== SAOUHSC_01021 (ABC transporter domain-containing protein), Staphylococcus aureus [Q2FZI3] ==

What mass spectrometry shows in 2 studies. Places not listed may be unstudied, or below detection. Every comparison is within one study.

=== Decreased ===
A549 cell infection environment vs TSB medium, in ciprofloxacin-resistant Staphylococcus aureus (strain NCTC 8325 background): 1.6x (n=3)
A549 cell infection environment vs TSB medium, in ciprofloxacin-sensitive Staphylococcus aureus (strain NCTC 8325 background): 1.9x (n=3)
monensin-resistant mutant 2 vs susceptible parent strain, in Staphylococcus aureus USA300 JE2 strains grown in Mueller-Hinton broth: 2.1x (n=2)
monensin-resistant mutant 4 vs susceptible parent strain, in Staphylococcus aureus USA300 JE2 strains grown in Mueller-Hinton broth: 2.3x (n=2)